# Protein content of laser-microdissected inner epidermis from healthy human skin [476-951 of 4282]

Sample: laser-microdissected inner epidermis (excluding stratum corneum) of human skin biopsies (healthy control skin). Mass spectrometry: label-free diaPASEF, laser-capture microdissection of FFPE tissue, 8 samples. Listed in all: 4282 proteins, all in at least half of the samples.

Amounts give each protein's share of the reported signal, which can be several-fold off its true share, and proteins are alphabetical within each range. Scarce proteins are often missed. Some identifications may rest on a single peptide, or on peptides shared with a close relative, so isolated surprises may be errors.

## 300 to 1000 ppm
gene	protein_name
ACTR1A	Alpha-centractin
ARF5	ADP-ribosylation factor 5
CRABP2	Cellular retinoic acid-binding protein 2
CYC1	Cytochrome c1, heme protein, mitochondrial
DMKN	Dermokine
EMD	Emerin
FASN	Fatty acid synthase
GSTM3	Glutathione S-transferase Mu 3
HNRNPR	Heterogeneous nuclear ribonucleoprotein R
ILF3	Interleukin enhancer-binding factor 3
IMPA2	Inositol monophosphatase 2
KHDRBS1	KH domain-containing, RNA-binding, signal transduction-associated protein 1
PSMC3	26S proteasome regulatory subunit 6A
PSMC6	26S proteasome regulatory subunit 10B
RPL13A	Large ribosomal subunit protein uL13
SRSF7	Serine/arginine-rich splicing factor 7
STIP1	Stress-induced-phosphoprotein 1
TOLLIP	Toll-interacting protein

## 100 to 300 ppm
symbol	description
A2ML1	Alpha-2-macroglobulin-like protein 1
AARS1	Alanine--tRNA ligase, cytoplasmic
ABCE1	ATP-binding cassette sub-family E member 1
ABHD14B	Putative protein-lysine deacylase ABHD14B
ABI1	Abl interactor 1
ACAD9	Complex I assembly factor ACAD9, mitochondrial
ACADVL	Very long-chain specific acyl-CoA dehydrogenase, mitochondrial
ACAT2	Acetyl-CoA acetyltransferase, cytosolic
ACO1	Cytoplasmic aconitate hydratase
ACOX1	Peroxisomal acyl-coenzyme A oxidase 1
ACTR1B	Beta-centractin
ADH5	Alcohol dehydrogenase class-3
AK4	Adenylate kinase 4, mitochondrial
AKR1C3	Aldo-keto reductase family 1 member C3
AKR7A2	Aflatoxin B1 aldehyde reductase member 2
ALDH4A1	Delta-1-pyrroline-5-carboxylate dehydrogenase, mitochondrial
ALDOC	Fructose-bisphosphate aldolase C
ANP32B	Acidic leucine-rich nuclear phosphoprotein 32 family member B
ANXA11	Annexin A11
ANXA2P2	Putative annexin A2-like protein
AP1B1	AP-1 complex subunit beta-1
API5	Apoptosis inhibitor 5
APOA1	Apolipoprotein A-I
APOB	Apolipoprotein B-100
ARF6	ADP-ribosylation factor 6
ARG1	Arginase-1
ARHGAP1	Rho GTPase-activating protein 1
ARHGDIB	Rho GDP-dissociation inhibitor 2
ARL8A	ADP-ribosylation factor-like protein 8A
ARL8B	ADP-ribosylation factor-like protein 8B
ARPC5L	Actin-related protein 2/3 complex subunit 5-like protein
ASAH1	Acid ceramidase
ATIC	Bifunctional purine biosynthesis protein ATIC
ATP1B3	Sodium/potassium-transporting ATPase subunit beta-3
ATP2B4	Plasma membrane calcium-transporting ATPase 4
ATP5F1D	ATP synthase F(1) complex subunit delta, mitochondrial
ATP5ME	ATP synthase F(0) complex subunit e, mitochondrial
ATP5MF	ATP synthase F(0) complex subunit f, mitochondrial
ATP5MG	ATP synthase F(0) complex subunit g, mitochondrial
ATP5PD	ATP synthase peripheral stalk subunit d, mitochondrial
ATP6V0D1	V-type proton ATPase subunit d 1
ATP6V1A	V-type proton ATPase catalytic subunit A
ATP6V1B2	V-type proton ATPase subunit B, brain isoform
ATP6V1E1	V-type proton ATPase subunit E 1
ATP6V1G1	V-type proton ATPase subunit G 1
ATP6V1H	V-type proton ATPase subunit H
BBOX1	Gamma-butyrobetaine dioxygenase
BCAP31	B-cell receptor-associated protein 31
BLVRA	Biliverdin reductase A
BLVRB	Flavin reductase (NADPH)
BSG	Basigin
BUB3	Mitotic checkpoint protein BUB3
CA2	Carbonic anhydrase 2
CAD	Multifunctional protein CAD
CALR	Calreticulin
CANX	Calnexin
CAPNS1	Calpain small subunit 1
CAPNS2	Calpain small subunit 2
CAPZA2	F-actin-capping protein subunit alpha-2
CCAR2	Cell cycle and apoptosis regulator protein 2
CCT7	T-complex protein 1 subunit eta
CD99	CD99 antigen
CDC42	Cell division control protein 42 homolog
CHD6	Chromodomain-helicase-DNA-binding protein 6
CHMP2A	Charged multivesicular body protein 2a
CKAP4	Cytoskeleton-associated protein 4
CLIC3	Chloride intracellular channel protein 3
CLIP1	CAP-Gly domain-containing linker protein 1
CLTB	Clathrin light chain B
CMPK1	UMP-CMP kinase
CNDP2	Cytosolic non-specific dipeptidase
COL18A1	Collagen alpha-1(XVIII) chain
COL21A1	Collagen alpha-1(XXI) chain
COL2A1	Collagen alpha-1(II) chain
COL4A1	Collagen alpha-1(IV) chain
COL4A2	Collagen alpha-2(IV) chain
COMT	Catechol O-methyltransferase
COPA	Coatomer subunit alpha
COPB2	Coatomer subunit beta'
CORO1B	Coronin-1B
CORO1C	Coronin-1C
COX4I1	Cytochrome c oxidase subunit 4 isoform 1, mitochondrial
COX5A	Cytochrome c oxidase subunit 5A, mitochondrial
COX5B	Cytochrome c oxidase subunit 5B, mitochondrial
CPNE3	Copine-3
CRIP2	Cysteine-rich protein 2
CRYAB	Alpha-crystallin B chain
CRYBG1	Beta/gamma crystallin domain-containing protein 1
CRYZ	Quinone oxidoreductase
CSE1L	Exportin-2
CSNK1A1	Casein kinase I isoform alpha
CSNK2B	Casein kinase II subunit beta
CTSB	Cathepsin B
CTTN	Src substrate cortactin
CYCS	Cytochrome c
DARS1	Aspartate--tRNA ligase, cytoplasmic
DCN	Decorin
DCTN1	Dynactin subunit 1
DCTN2	Dynactin subunit 2
DCXR	L-xylulose reductase
DDB1	DNA damage-binding protein 1
DDOST	Dolichyl-diphosphooligosaccharide--protein glycosyltransferase 48 kDa subunit
DDX1	ATP-dependent RNA helicase DDX1
DES	Desmin
DHRS1	Dehydrogenase/reductase SDR family member 1
DHX15	ATP-dependent RNA helicase DHX15
DKC1	H/ACA ribonucleoprotein complex subunit DKC1
DLAT	Dihydrolipoyllysine-residue acetyltransferase component of pyruvate dehydrogenase complex, mitochondrial
DNAJB1	DnaJ homolog subfamily B member 1
DNM1L	Dynamin-1-like protein
DNM2	Dynamin-2
DPYSL2	Dihydropyrimidinase-related protein 2
DST	Dystonin
DYNC1I2	Cytoplasmic dynein 1 intermediate chain 2
DYNC1LI1	Cytoplasmic dynein 1 light intermediate chain 1
ECH1	Delta(3,5)-Delta(2,4)-dienoyl-CoA isomerase, mitochondrial
ECHS1	Enoyl-CoA hydratase, mitochondrial
ECI1	Enoyl-CoA delta isomerase 1, mitochondrial
EIF1	Eukaryotic translation initiation factor 1
EIF2S1	Eukaryotic translation initiation factor 2 subunit 1
EIF2S2	Eukaryotic translation initiation factor 2 subunit 2
EIF2S3	Eukaryotic translation initiation factor 2 subunit 3
EIF3A	Eukaryotic translation initiation factor 3 subunit A
EIF3B	Eukaryotic translation initiation factor 3 subunit B
EIF3D	Eukaryotic translation initiation factor 3 subunit D
EIF3E	Eukaryotic translation initiation factor 3 subunit E
EIF3F	Eukaryotic translation initiation factor 3 subunit F
EIF3G	Eukaryotic translation initiation factor 3 subunit G
EIF3H	Eukaryotic translation initiation factor 3 subunit H
EIF3J	Eukaryotic translation initiation factor 3 subunit J
EIF3K	Eukaryotic translation initiation factor 3 subunit K
EIF3L	Eukaryotic translation initiation factor 3 subunit L
EIF3M	Eukaryotic translation initiation factor 3 subunit M
EIF4A3	Eukaryotic initiation factor 4A-III
EIF4G1	Eukaryotic translation initiation factor 4 gamma 1
ELAVL1	ELAV-like protein 1
EPHX2	Bifunctional epoxide hydrolase 2
EPRS1	Bifunctional glutamate/proline--tRNA ligase
EPS8L2	Epidermal growth factor receptor kinase substrate 8-like protein 2
ERH	Enhancer of rudimentary homolog
ESD	S-formylglutathione hydrolase
ESRP1	Epithelial splicing regulatory protein 1
ETF1	Eukaryotic peptide chain release factor subunit 1
ETFA	Electron transfer flavoprotein subunit alpha, mitochondrial
EWSR1	RNA-binding protein EWS
FAM114A1	Protein NOXP20
FAM83H	Protein FAM83H
FARSA	Phenylalanine--tRNA ligase alpha subunit
FARSB	Phenylalanine--tRNA ligase beta subunit
FAU	Ubiquitin-like FUBI-ribosomal protein eS30 fusion protein
FBL	rRNA 2'-O-methyltransferase fibrillarin
FBLL1	RNA 2'-O-methyltransferase FBLL1
FDPS	Farnesyl pyrophosphate synthase
FDXR	NADPH:adrenodoxin oxidoreductase, mitochondrial
FKBP2	Peptidyl-prolyl cis-trans isomerase FKBP2
FKBP4	Peptidyl-prolyl cis-trans isomerase FKBP4
FSCN1	Fascin
FTH1	Ferritin heavy chain
FUBP1	Far upstream element-binding protein 1
FUBP3	Far upstream element-binding protein 3
FUS	RNA-binding protein FUS
FXR1	RNA-binding protein FXR1
G3BP1	Ras GTPase-activating protein-binding protein 1
GAN	Gigaxonin
GATM	Glycine amidinotransferase, mitochondrial
GLTP	Glycolipid transfer protein
GMPS	GMP synthase [glutamine-hydrolyzing]
GNAI1	Guanine nucleotide-binding protein G(i) subunit alpha-1
GNAI3	Guanine nucleotide-binding protein G(i) subunit alpha-3
GORASP2	Golgi reassembly-stacking protein 2
GPC1	Glypican-1
GRHPR	Glyoxylate reductase/hydroxypyruvate reductase
GSS	Glutathione synthetase
GSTK1	Glutathione S-transferase kappa 1
HADH	Hydroxyacyl-coenzyme A dehydrogenase, mitochondrial
HARS1	Histidine--tRNA ligase, cytoplasmic
HDAC2	Histone deacetylase 2
HDGF	Hepatoma-derived growth factor
HDLBP	Vigilin
HINT1	Adenosine 5'-monophosphoramidase HINT1
HLA-B	HLA class I histocompatibility antigen, B alpha chain
HMGB2	High mobility group protein B2
HNRNPA0	Heterogeneous nuclear ribonucleoprotein A0
HNRNPAB	Heterogeneous nuclear ribonucleoprotein A/B
HNRNPDL	Heterogeneous nuclear ribonucleoprotein D-like
HNRNPF	Heterogeneous nuclear ribonucleoprotein F
HNRNPH2	Heterogeneous nuclear ribonucleoprotein H2
HNRNPH3	Heterogeneous nuclear ribonucleoprotein H3
HNRNPL	Heterogeneous nuclear ribonucleoprotein L
HNRNPUL2	Heterogeneous nuclear ribonucleoprotein U-like protein 2
HP1BP3	Heterochromatin protein 1-binding protein 3
HSD17B4	Peroxisomal multifunctional enzyme type 2
HSDL2	Hydroxysteroid dehydrogenase-like protein 2
HSPA4	Heat shock 70 kDa protein 4
IARS1	Isoleucine--tRNA ligase, cytoplasmic
IDH2	Isocitrate dehydrogenase [NADP], mitochondrial
IDH3A	Isocitrate dehydrogenase [NAD] subunit alpha, mitochondrial
IGHG2	Immunoglobulin heavy constant gamma 2
IGKC	Immunoglobulin kappa constant
IL1RN	Interleukin-1 receptor antagonist protein
ILF2	Interleukin enhancer-binding factor 2
IMMT	MICOS complex subunit MIC60
IMPDH2	Inosine-5'-monophosphate dehydrogenase 2
ISOC1	Isochorismatase domain-containing protein 1
ITGB4	Integrin beta-4
IVL	Involucrin
JARID2	Protein Jumonji
KARS1	Lysine--tRNA ligase
KHSRP	Far upstream element-binding protein 2
KIF5B	Kinesin-1 heavy chain
KPNA4	Importin subunit alpha-3
KPRP	Keratinocyte proline-rich protein
KRAS	GTPase KRas
KRT73	Keratin, type II cytoskeletal 73
KTN1	Kinectin
LAMA3	Laminin subunit alpha-3
LAMP1	Lysosome-associated membrane glycoprotein 1
LAMTOR1	Ragulator complex protein LAMTOR1
LAP3	Cytosol aminopeptidase
LDHB	L-lactate dehydrogenase B chain
LETM1	Mitochondrial proton/calcium exchanger protein
LGALSL	Galectin-related protein
LRPPRC	Leucine-rich PPR motif-containing protein, mitochondrial
LRRC47	Leucine-rich repeat-containing protein 47
LUM	Lumican
MACF1	Microtubule-actin cross-linking factor 1, isoforms 1/2/3/4/5
MAOA	Amine oxidase [flavin-containing] A
MAPK13	Mitogen-activated protein kinase 13
MAPK14	Mitogen-activated protein kinase 14
MAPRE1	Microtubule-associated protein RP/EB family member 1
MARS1	Methionine--tRNA ligase, cytoplasmic
MAT2A	S-adenosylmethionine synthase isoform type-2
MATR3	Matrin-3
MPST	3-mercaptopyruvate sulfurtransferase
MTHFD1	C-1-tetrahydrofolate synthase, cytoplasmic
MVP	Major vault protein
MYH10	Myosin-10
MYO1C	Unconventional myosin-Ic
MYOF	Myoferlin
NACA	Nascent polypeptide-associated complex subunit alpha, muscle-specific form
NAMPT	Nicotinamide phosphoribosyltransferase
NAP1L1	Nucleosome assembly protein 1-like 1
NAP1L4	Nucleosome assembly protein 1-like 4
NAPA	Alpha-soluble NSF attachment protein
NAPRT	Nicotinate phosphoribosyltransferase
NARS1	Asparagine--tRNA ligase, cytoplasmic
NCCRP1	F-box only protein 50
NDRG2	Protein NDRG2
NDUFA13	NADH dehydrogenase [ubiquinone] 1 alpha subcomplex subunit 13
NDUFA9	NADH dehydrogenase [ubiquinone] 1 alpha subcomplex subunit 9, mitochondrial
NDUFB11	NADH dehydrogenase [ubiquinone] 1 beta subcomplex subunit 11, mitochondrial
NDUFB4	NADH dehydrogenase [ubiquinone] 1 beta subcomplex subunit 4
NDUFB8	NADH dehydrogenase [ubiquinone] 1 beta subcomplex subunit 8, mitochondrial
NDUFS1	NADH-ubiquinone oxidoreductase 75 kDa subunit, mitochondrial
NES	Nestin
NIPSNAP2	Protein NipSnap homolog 2
NIT2	Omega-amidase NIT2
NME1	Nucleoside diphosphate kinase A
NOP56	Nucleolar protein 56
NOP58	Nucleolar protein 58
NPEPPS	Puromycin-sensitive aminopeptidase
NSFL1C	NSFL1 cofactor p47
NUDT5	ADP-sugar pyrophosphatase
NUMA1	Nuclear mitotic apparatus protein 1
NUP93	Nuclear pore complex protein Nup93
NUTF2	Nuclear transport factor 2
OARD1	ADP-ribose glycohydrolase OARD1
OGDH	2-oxoglutarate dehydrogenase complex component E1
OLA1	Obg-like ATPase 1
OXCT1	Succinyl-CoA:3-ketoacid coenzyme A transferase 1, mitochondrial
OXSR1	Serine/threonine-protein kinase OSR1
PABPN1	Polyadenylate-binding protein 2
PAFAH1B1	Platelet-activating factor acetylhydrolase IB subunit beta
PAICS	Bifunctional phosphoribosylaminoimidazole carboxylase/phosphoribosylaminoimidazole succinocarboxamide synthetase
PALMD	Palmdelphin
PARP1	Poly [ADP-ribose] polymerase 1
PCMT1	Protein-L-isoaspartate(D-aspartate) O-methyltransferase
PCYOX1	Prenylcysteine oxidase 1
PDCD10	Programmed cell death protein 10
PDHA1	Pyruvate dehydrogenase E1 component subunit alpha, somatic form, mitochondrial
PDIA6	Protein disulfide-isomerase A6
PDLIM2	PDZ and LIM domain protein 2
PEF1	Peflin
PFKL	ATP-dependent 6-phosphofructokinase, liver type
PFKP	ATP-dependent 6-phosphofructokinase, platelet type
PGD	6-phosphogluconate dehydrogenase, decarboxylating
PGM5	Phosphoglucomutase-like protein 5
PGRMC1	Membrane-associated progesterone receptor component 1
PHF8	Histone lysine demethylase PHF8
PHPT1	14 kDa phosphohistidine phosphatase
PITHD1	PITH domain-containing protein 1
PMVK	Phosphomevalonate kinase
POTEF	POTE ankyrin domain family member F
PPA2	Inorganic pyrophosphatase 2, mitochondrial
PPP1CB	Serine/threonine-protein phosphatase PP1-beta catalytic subunit
PPP1R13L	RelA-associated inhibitor
PPP1R7	Protein phosphatase 1 regulatory subunit 7
PPP3CA	Protein phosphatase 3 catalytic subunit alpha
PRDX3	Thioredoxin-dependent peroxide reductase, mitochondrial
PRELP	Prolargin
PREP	Prolyl endopeptidase
PRKAR2A	cAMP-dependent protein kinase type II-alpha regulatory subunit
PRXL2A	Peroxiredoxin-like 2A
PSAT1	Phosphoserine aminotransferase
PSMA2	Proteasome subunit alpha type-2
PSMA3	Proteasome subunit alpha type-3
PSMA5	Proteasome subunit alpha type-5
PSMA6	Proteasome subunit alpha type-6
PSMB2	Proteasome subunit beta type-2
PSMB4	Proteasome subunit beta type-4
PSMB5	Proteasome subunit beta type-5
PSMC1	26S proteasome regulatory subunit 4
PSMC2	26S proteasome regulatory subunit 7
PSMC4	26S proteasome regulatory subunit 6B
PSMC5	26S proteasome regulatory subunit 8
PSMD1	26S proteasome non-ATPase regulatory subunit 1
PSMD11	26S proteasome non-ATPase regulatory subunit 11
PSMD14	26S proteasome non-ATPase regulatory subunit 14
PSMD5	26S proteasome non-ATPase regulatory subunit 5
PSMD6	26S proteasome non-ATPase regulatory subunit 6
PSMD7	26S proteasome non-ATPase regulatory subunit 7
PSMD8	26S proteasome non-ATPase regulatory subunit 8
PSME2	Proteasome activator complex subunit 2
PTBP3	Polypyrimidine tract-binding protein 3
PTGES3	Prostaglandin E synthase 3
PTGFRN	Prostaglandin F2 receptor negative regulator
PTMA	Prothymosin alpha
PUF60	Poly(U)-binding-splicing factor PUF60
QARS1	Glutamine--tRNA ligase
RAB10	Ras-related protein Rab-10
RAB28	Ras-related protein Rab-28
RAB2A	Ras-related protein Rab-2A
RAB3B	Ras-related protein Rab-3B
RAB5C	Ras-related protein Rab-5C
RALA	Ras-related protein Ral-A
RALY	RNA-binding protein Raly
RAP1A	Ras-related protein Rap-1A
RAP1BL	Ras-related protein Rap-1b-like protein
RBBP7	Histone-binding protein RBBP7
RBM14	RNA-binding protein 14
RBM25	RNA-binding protein 25
RBMX	RNA-binding motif protein, X chromosome
RCC2	Protein RCC2
REEP5	Receptor expression-enhancing protein 5
RNPEP	Aminopeptidase B
RPL10	Large ribosomal subunit protein uL16
RPL18A	Large ribosomal subunit protein eL20
RPL21	Large ribosomal subunit protein eL21
RPL30	Large ribosomal subunit protein eL30
RPL34	Large ribosomal subunit protein eL34
RPL35	Large ribosomal subunit protein uL29
RPL36	Large ribosomal subunit protein eL36
RPL38	Large ribosomal subunit protein eL38
RPL5	Large ribosomal subunit protein uL18
RPLP1	Large ribosomal subunit protein P1
RPN1	Dolichyl-diphosphooligosaccharide--protein glycosyltransferase subunit 1
RPS23	Small ribosomal subunit protein uS12
RPS24	Small ribosomal subunit protein eS24
RPS27	Small ribosomal subunit protein eS27
RPS27L	Ribosomal protein eS27-like
RPS28	Small ribosomal subunit protein eS28
RTCB	RNA-splicing ligase RtcB homolog
RTRAF	RNA transcription, translation and transport factor protein
RUVBL1	RuvB-like 1
RUVBL2	RuvB-like 2
S100A16	Protein S100-A16
S100A2	Protein S100-A2
S100A4	Protein S100-A4
SARNP	SAP domain-containing ribonucleoprotein
SARS1	Serine--tRNA ligase, cytoplasmic
SCP2	Sterol carrier protein 2
SDHA	Succinate dehydrogenase [ubiquinone] flavoprotein subunit, mitochondrial
SDR16C5	Epidermal retinol dehydrogenase 2
SEC61B	Protein transport protein Sec61 subunit beta
SEPTIN11	Septin-11
SEPTIN2	Septin-2
SEPTIN7	Septin-7
SEPTIN8	Septin-8
SEPTIN9	Septin-9
SERPINB12	Serpin B12
SERPINB6	Serpin B6
SET	Protein SET
SF1	Splicing factor 1
SF3B1	Splicing factor 3B subunit 1
SF3B2	Splicing factor 3B subunit 2
SF3B3	Splicing factor 3B subunit 3
SH3GL1	Endophilin-A2
SH3GLB1	Endophilin-B1
SH3GLB2	Endophilin-B2
SHMT2	Serine hydroxymethyltransferase, mitochondrial
SKP1	S-phase kinase-associated protein 1
SLC25A1	Tricarboxylate transport protein, mitochondrial
SLC25A24	Mitochondrial adenyl nucleotide antiporter SLC25A24
SLC2A1	Solute carrier family 2, facilitated glucose transporter member 1
SNRPD1	Small nuclear ribonucleoprotein Sm D1
SNU13	NHP2-like protein 1
SNX2	Sorting nexin-2
SNX5	Sorting nexin-5
SQOR	Sulfide:quinone oxidoreductase, mitochondrial
SRI	Sorcin
SRM	Spermidine synthase
SRRM2	Serine/arginine repetitive matrix protein 2
SSB	Lupus La protein
ST13	Hsc70-interacting protein
STARD10	START domain-containing protein 10
STOM	Stomatin
STOML2	Stomatin-like protein 2, mitochondrial
SUB1	Activated RNA polymerase II transcriptional coactivator p15
SUCLG2	Succinate--CoA ligase [GDP-forming] subunit beta, mitochondrial
SULT2B1	Sulfotransferase 2B1
SUMO1	Small ubiquitin-related modifier 1
SUMO2	Small ubiquitin-related modifier 2
SYPL1	Synaptophysin-like protein 1
TAPBP	Tapasin
TAX1BP3	Tax1-binding protein 3
TECR	Very-long-chain enoyl-CoA reductase
TF	Serotransferrin
TFG	Protein TFG
TGFBI	Transforming growth factor-beta-induced protein ig-h3
THEM5	Acyl-coenzyme A thioesterase THEM5
THRAP3	Thyroid hormone receptor-associated protein 3
TIAL1	Nucleolysin TIAR
TLN1	Talin-1
TMED9	Transmembrane emp24 domain-containing protein 9
TMPO	Lamina-associated polypeptide 2, isoform alpha
TMX1	Thioredoxin-related transmembrane protein 1
TOM1	Target of Myb1 membrane trafficking protein
TOM1L2	TOM1-like protein 2
TPD52L2	Tumor protein D54
TPP1	Tripeptidyl-peptidase 1
TPT1	Translationally-controlled tumor protein
TRA2B	Transformer-2 protein homolog beta
TRAPPC3	Trafficking protein particle complex subunit 3
TRIM4	E3 ubiquitin-protein ligase TRIM4
TSN	Translin
TTC3	E3 ubiquitin-protein ligase TTC3
TTLL12	Tubulin--tyrosine ligase-like protein 12
TUFT1	Tuftelin
TWF1	Twinfilin-1
TXNDC17	Thioredoxin domain-containing protein 17
TXNL1	Thioredoxin-like protein 1
U2AF2	Splicing factor U2AF 65 kDa subunit
UBE2M	NEDD8-conjugating enzyme Ubc12
UBE2V1	Ubiquitin-conjugating enzyme E2 variant 1
UBE2V2	Ubiquitin-conjugating enzyme E2 variant 2
UFL1	E3 UFM1-protein ligase 1
UGP2	UTP--glucose-1-phosphate uridylyltransferase
UNC45A	Protein unc-45 homolog A
UQCRC2	Cytochrome b-c1 complex subunit 2, mitochondrial
UQCRQ	Cytochrome b-c1 complex subunit 8
USP14	Ubiquitin carboxyl-terminal hydrolase 14
USP5	Ubiquitin carboxyl-terminal hydrolase 5
VARS1	Valine--tRNA ligase
VPS29	Vacuolar protein sorting-associated protein 29
VTA1	Vacuolar protein sorting-associated protein VTA1 homolog
WASF2	Actin-binding protein WASF2
YWHAH	14-3-3 protein eta
YWHAQ	14-3-3 protein theta